Title: cdk-7, Cyclin-dependent kinase 7 in Caenorhabditis elegans

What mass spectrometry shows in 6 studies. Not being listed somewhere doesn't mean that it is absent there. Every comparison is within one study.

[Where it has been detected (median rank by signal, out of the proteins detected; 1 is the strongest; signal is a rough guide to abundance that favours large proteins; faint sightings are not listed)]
  whole body | #2300 of 5300 (3 studies, 1800 to 3300)
  whole organism | #2700 of 4200 (2 studies, 1900 to 3400)
  L4 larva | #3400 of 6000 (1 study)

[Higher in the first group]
  day 6 vs day 0, wild type — insoluble protein aggregates from Caenorhabditis elegans — 1.7-fold (n=3)